## ATAD3A, ATPase family AAA domain containing 3A, Chlorocebus sabaeus

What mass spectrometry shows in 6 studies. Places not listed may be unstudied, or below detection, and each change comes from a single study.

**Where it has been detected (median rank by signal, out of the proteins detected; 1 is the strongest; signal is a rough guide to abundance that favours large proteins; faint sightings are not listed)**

Vero E6 cells (Chlorocebus sabaeus with Severe acute respiratory syndrome coronavirus 2)  rank 640 of 4300 (4 studies, 220 to 1300)
Vero E6 cells  rank 870 of 5100 (2 studies, 160 to 1600)
COS-7 cells  rank 1100 of 7900 (1 study)

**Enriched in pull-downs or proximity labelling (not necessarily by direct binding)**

anti-GFP pull-downs from transfected COS7 cells | GFP-Rac1 Q61L pull-down vs GFP alone | 19x (n=3)
anti-GFP pull-downs from transfected COS7 cells | GFP-Rac1 P29S/Q61L pull-down vs GFP alone | 22x (n=3)